**Trypanosoma cruzi Small ribosomal subunit protein uS10 (Tc00.1047053508475.10) [Q4D6H7]**

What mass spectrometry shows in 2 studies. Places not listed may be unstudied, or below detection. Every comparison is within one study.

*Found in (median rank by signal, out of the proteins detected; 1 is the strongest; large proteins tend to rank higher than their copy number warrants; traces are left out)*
• cultured cells: no. 61 of 1900 (1 study)
• cultured cells: no. 62 of 1900 (1 study)
• amastigotes: no. 560 of 4700 (1 study)
• trypomastigotes: no. 1100 of 3400 (1 study)
• epimastigotes: no. 3800 of 7500 (1 study)